**Uncharacterized protein (Tc00.1047053506559.20) in Trypanosoma cruzi**

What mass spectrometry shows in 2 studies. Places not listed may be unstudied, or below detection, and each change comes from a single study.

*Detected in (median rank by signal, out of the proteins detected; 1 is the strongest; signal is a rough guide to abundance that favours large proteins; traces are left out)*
• amastigotes; #2600 of 4700 (1 study)
• epimastigotes; #3300 of 7500 (1 study)

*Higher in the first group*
• metacyclic trypomastigotes vs epimastigotes [Trypanosoma cruzi Sylvio X10 metacyclic trypomastigotes purified from culture vs Trypanosoma cruzi Sylvio X10 epimastigotes from axenic culture]: 4.1-fold (n=4)
• cell-derived trypomastigotes vs epimastigotes [Trypanosoma cruzi Sylvio X10 cell culture-derived trypomastigotes from infected H9-C2 cardiomyocyte cultures vs Trypanosoma cruzi Sylvio X10 epimastigotes from axenic culture]: 1.7-fold (n=4)